**Protein abundance in cultured Escherichia coli K-12 cells (rows 1–215 of 1075)**

Cultured Escherichia coli K-12, the standard laboratory strain of this gut bacterium, was lysed by bead beating in a detergent-based bacterial extraction buffer, and the cleared lysate was precipitated, digested with trypsin and analysed by label-free shotgun mass spectrometry. It serves as a well-characterised reference organism in a survey of carbohydrate-converting enzymes across microbes.

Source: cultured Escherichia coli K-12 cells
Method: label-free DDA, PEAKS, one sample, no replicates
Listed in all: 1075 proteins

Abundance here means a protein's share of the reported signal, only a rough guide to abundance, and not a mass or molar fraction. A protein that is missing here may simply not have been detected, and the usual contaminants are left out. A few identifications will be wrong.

fliC, Flagellin  20%
rbsB, Ribose import binding protein RbsB  4.9%
ompF, Outer membrane porin F  2.6%
ompA, Outer membrane protein A  2.4%
tufB, Elongation factor Tu 2  1.8%
tufA, Elongation factor Tu 1  1.8%
mglB, D-galactose/methyl-galactoside binding periplasmic protein MglB  1.4%
gltI, Glutamate/aspartate import solute-binding protein  1.3%
flu, Antigen 43  1.2%
ahpC, Alkyl hydroperoxide reductase C  1.2%
metQ, D-methionine-binding lipoprotein MetQ  1.2%
znuA, High-affinity zinc uptake system protein ZnuA  1%
tpx, Thiol peroxidase  0.98%
icd, Isocitrate dehydrogenase [NADP]  0.97%
livJ, Leu/Ile/Val-binding protein  0.91%
dppA, Dipeptide-binding protein  0.88%
dnaK, Chaperone protein DnaK  0.84%
mdh, Malate dehydrogenase  0.84%
cspE, Cold shock-like protein CspE  0.83%
tig, Trigger factor  0.83%
hupA, DNA-binding protein HU-alpha  0.81%
groES, Co-chaperonin GroES  0.78%
hisJ, Histidine-binding periplasmic protein  0.77%
fliD, Flagellar hook-associated protein 2  0.74%
tar, Methyl-accepting chemotaxis protein II  0.6%
groEL, Chaperonin GroEL  0.58%
glpQ, Glycerophosphodiester phosphodiesterase, periplasmic  0.51%
metE, 5-methyltetrahydropteroyltriglutamate--homocysteine methyltransferase  0.51%
eno, Enolase  0.49%
cspC, Cold shock-like protein CspC  0.46%
artJ, ABC transporter arginine-binding protein 1  0.45%
bamA, Outer membrane protein assembly factor BamA  0.44%
ompT, Protease 7  0.44%
glnH, Glutamine-binding periplasmic protein  0.42%
lpp, Major outer membrane lipoprotein Lpp  0.4%
glpK, Glycerol kinase  0.4%
rplJ, Large ribosomal subunit protein uL10  0.39%
cysK, Cysteine synthase A  0.39%
oppA, Periplasmic oligopeptide-binding protein OppA  0.38%
rplL, Large ribosomal subunit protein bL12  0.38%
rplI, Large ribosomal subunit protein bL9  0.38%
zinT, Metal-binding protein ZinT  0.37%
gapA, Glyceraldehyde-3-phosphate dehydrogenase A  0.36%
argT, Lysine/arginine/ornithine-binding periplasmic protein  0.36%
ndk, Nucleoside diphosphate kinase  0.34%
rpsE, Small ribosomal subunit protein uS5  0.33%
tolB, Tol-Pal system protein TolB  0.33%
livK, Leucine-specific-binding protein  0.33%
pal, Peptidoglycan-associated lipoprotein  0.31%
rpsA, Small ribosomal subunit protein bS1  0.31%
rpsF, Small ribosomal subunit protein bS6  0.3%
cheZ, Protein phosphatase CheZ  0.28%
ompX, Outer membrane protein X  0.28%
tsr, Methyl-accepting chemotaxis protein I  0.27%
slyB, Outer membrane lipoprotein SlyB  0.27%
bamC, Outer membrane protein assembly factor BamC  0.27%
aldA, Lactaldehyde dehydrogenase  0.27%
rplA, Large ribosomal subunit protein uL1  0.27%
gltA, Citrate synthase  0.26%
lpdA, Dihydrolipoyl dehydrogenase  0.26%
fabI, Enoyl-[acyl-carrier-protein] reductase [NADH] FabI  0.26%
ptsH, Phosphocarrier protein HPr  0.26%
tolC, Outer membrane protein TolC  0.25%
tsf, Elongation factor Ts  0.25%
fabZ, 3-hydroxyacyl-[acyl-carrier-protein] dehydratase FabZ  0.25%
gpmA, 2,3-bisphosphoglycerate-dependent phosphoglycerate mutase  0.23%
acnB, Aconitate hydratase B  0.23%
fhuA, Ferrichrome outer membrane transporter/phage receptor  0.23%
atpD, ATP synthase subunit beta  0.23%
fadL, Long-chain fatty acid transport protein  0.23%
cheY, Chemotaxis protein CheY  0.23%
potD, Spermidine/putrescine-binding periplasmic protein  0.22%
rpsG, Small ribosomal subunit protein uS7  0.21%
rpsJ, Small ribosomal subunit protein uS10  0.21%
flgL, Flagellar hook-associated protein 3  0.21%
flgE, Flagellar hook protein FlgE  0.2%
rpsB, Small ribosomal subunit protein uS2  0.2%
rplF, Large ribosomal subunit protein uL6  0.2%
fkpA, FKBP-type peptidyl-prolyl cis-trans isomerase FkpA  0.2%
hns, DNA-binding protein H-NS  0.2%
flgK, Flagellar hook-associated protein 1  0.19%
fusA, Elongation factor G  0.19%
crr, PTS system glucose-specific EIIA component  0.19%
borD, Prophage lipoprotein Bor homolog  0.18%
sucC, Succinate--CoA ligase [ADP-forming] subunit beta  0.18%
btuB, Vitamin B12 transporter BtuB  0.18%
bamB, Outer membrane protein assembly factor BamB  0.18%
mipA, MltA-interacting protein  0.18%
flgM, Negative regulator of flagellin synthesis  0.18%
atpF, ATP synthase subunit b  0.17%
degP, Periplasmic serine endoprotease DegP  0.16%
ilvC, Ketol-acid reductoisomerase (NADP(+))  0.16%
skp, Chaperone protein Skp  0.16%
adk, Adenylate kinase  0.16%
sucD, Succinate--CoA ligase [ADP-forming] subunit alpha  0.15%
gdhA, NADP-specific glutamate dehydrogenase  0.15%
tcyJ, L-cystine-binding protein TcyJ  0.14%
nfuA, Fe/S biogenesis protein NfuA  0.14%
trxA, Thioredoxin 1  0.14%
pgk, Phosphoglycerate kinase  0.14%
rplC, Large ribosomal subunit protein uL3  0.14%
modA, Molybdate-binding protein ModA  0.14%
glyA, Serine hydroxymethyltransferase  0.14%
artI, Putative ABC transporter arginine-binding protein 2  0.13%
pstS, Phosphate-binding protein PstS  0.13%
htpG, Chaperone protein HtpG  0.13%
rplB, Large ribosomal subunit protein uL2  0.13%
potF, Putrescine-binding periplasmic protein PotF  0.13%
cysP, Thiosulfate-binding protein  0.13%
efp, Elongation factor P  0.13%
lptD, LPS-assembly protein LptD  0.12%
thrC, Threonine synthase  0.12%
sdhB, Succinate dehydrogenase iron-sulfur subunit  0.12%
frr, Ribosome-recycling factor  0.12%
surA, Chaperone SurA  0.12%
atpC, ATP synthase epsilon chain  0.11%
ynjH, Uncharacterized protein YnjH  0.11%
fbaA, Fructose-bisphosphate aldolase class 2  0.11%
ppa, Inorganic pyrophosphatase  0.11%
rpmC, Large ribosomal subunit protein uL29  0.11%
rpsH, Small ribosomal subunit protein uS8  0.11%
rplK, Large ribosomal subunit protein uL11  0.11%
folE, GTP cyclohydrolase 1  0.11%
ydgH, Protein YdgH  0.11%
rplE, Large ribosomal subunit protein uL5  0.11%
fumA, Fumarate hydratase class I, aerobic  0.1%
trg, Methyl-accepting chemotaxis protein III  0.1%
ppiA, Peptidyl-prolyl cis-trans isomerase A  0.1%
rpsM, Small ribosomal subunit protein uS13  0.1%
sdhA, Succinate dehydrogenase flavoprotein subunit  0.1%
dksA, RNA polymerase-binding transcription factor DksA  0.1%
talB, Transaldolase B  0.099%
sodA, Superoxide dismutase [Mn]  0.099%
secB, Protein-export protein SecB  0.098%
rbsD, D-ribose pyranase  0.097%
rplM, Large ribosomal subunit protein uL13  0.095%
glpD, Aerobic glycerol-3-phosphate dehydrogenase  0.095%
rpoA, DNA-directed RNA polymerase subunit alpha  0.094%
grxD, Glutaredoxin 4  0.091%
atpA, ATP synthase subunit alpha  0.09%
ppiD, Periplasmic chaperone PpiD  0.089%
sucB, Dihydrolipoyllysine-residue succinyltransferase component of 2-oxoglutarate dehydrogenase complex  0.089%
alaS, Alanine--tRNA ligase  0.088%
ybhC, Putative acyl-CoA thioester hydrolase YbhC  0.088%
yajG, Uncharacterized lipoprotein YajG  0.086%
bamD, Outer membrane protein assembly factor BamD  0.085%
rplV, Large ribosomal subunit protein uL22  0.08%
ybaB, Nucleoid-associated protein YbaB  0.08%
fabB, 3-oxoacyl-[acyl-carrier-protein] synthase 1  0.08%
aspC, Aspartate aminotransferase  0.079%
acrA, Multidrug efflux pump subunit AcrA  0.078%
flgH, Flagellar L-ring protein  0.078%
zapB, Cell division protein ZapB  0.078%
bcp, Peroxiredoxin Bcp  0.077%
sodB, Superoxide dismutase [Fe]  0.077%
yggX, Probable Fe(2+)-trafficking protein  0.076%
sucA, 2-oxoglutarate dehydrogenase E1 component  0.075%
pckA, Phosphoenolpyruvate carboxykinase (ATP)  0.075%
atpH, ATP synthase subunit delta  0.075%
lpoA, Penicillin-binding protein activator LpoA  0.075%
greA, Transcription elongation factor GreA  0.073%
maoP, Macrodomain Ori protein  0.073%
yjeI, Uncharacterized protein YjeI  0.072%
fklB, FKBP-type 22 kDa peptidyl-prolyl cis-trans isomerase  0.072%
rpsC, Small ribosomal subunit protein uS3  0.071%
iscU, Iron-sulfur cluster assembly scaffold protein IscU  0.071%
yncE, Uncharacterized protein YncE  0.07%
gsiB, Glutathione-binding protein GsiB  0.069%
rpsP, Small ribosomal subunit protein bS16  0.069%
leuD, 3-isopropylmalate dehydratase small subunit  0.069%
tsx, Nucleoside-specific channel-forming protein Tsx  0.068%
ydgA, Protein YdgA  0.068%
rpoB, DNA-directed RNA polymerase subunit beta  0.068%
metK, S-adenosylmethionine synthase  0.067%
flgN, Flagella synthesis protein FlgN  0.067%
yajQ, Nucleotide-binding protein YajQ  0.067%
trpA, Tryptophan synthase alpha chain  0.065%
pgi, Glucose-6-phosphate isomerase  0.065%
rplX, Large ribosomal subunit protein uL24  0.065%
ihfA, Integration host factor subunit alpha  0.065%
pliG, Inhibitor of g-type lysozyme  0.064%
ompC, Outer membrane porin C  0.064%
cheA, Chemotaxis protein CheA  0.063%
zapG, Z-ring associated protein G  0.062%
cueO, Multicopper oxidase CueO  0.062%
rplY, Large ribosomal subunit protein bL25  0.061%
yceI, Protein YceI  0.061%
mdoD, Glucans biosynthesis protein D  0.061%
ilvN, Acetolactate synthase isozyme 1 small subunit  0.06%
ppiB, Peptidyl-prolyl cis-trans isomerase B  0.06%
rpoZ, DNA-directed RNA polymerase subunit omega  0.058%
fabD, Malonyl CoA-acyl carrier protein transacylase  0.058%
rpsT, Small ribosomal subunit protein bS20  0.058%
atpG, ATP synthase gamma chain  0.057%
cpoB, Cell division coordinator CpoB  0.057%
dcrB, Inner membrane lipoprotein DcrB  0.056%
rplO, Large ribosomal subunit protein uL15  0.056%
uspA, Universal stress protein A  0.055%
nlpA, Lipoprotein 28  0.055%
ykgM, Large ribosomal subunit protein bL31B  0.055%
luxS, S-ribosylhomocysteine lyase  0.055%
cirA, Colicin I receptor  0.054%
leuB, 3-isopropylmalate dehydrogenase  0.054%
lpoB, Penicillin-binding protein activator LpoB  0.053%
ftsZ, Cell division protein FtsZ  0.053%
proQ, RNA chaperone ProQ  0.053%
stpA, DNA-binding protein StpA  0.053%
nusA, Transcription termination/antitermination protein NusA  0.052%
ftnA, Bacterial non-heme ferritin  0.052%
prs, Ribose-phosphate pyrophosphokinase  0.051%
rpiA, Ribose-5-phosphate isomerase A  0.051%
rpsK, Small ribosomal subunit protein uS11  0.051%
araF, L-arabinose-binding periplasmic protein  0.051%
thiB, Thiamine-binding periplasmic protein  0.051%
rplD, Large ribosomal subunit protein uL4  0.05%

Flagellin is by far the most abundant protein, indicating highly flagellated cells, and the outer membrane proteins OmpF and OmpA are also abundant. Periplasmic substrate-binding proteins for sugars and amino acids, including those for ribose, galactose, glutamate/aspartate, branched-chain amino acids and histidine, are unusually prominent, which suggests nutrient-scavenging conditions. The porin assignments should be read with care, because closely related porins such as OmpF and OmpC share much of their sequence.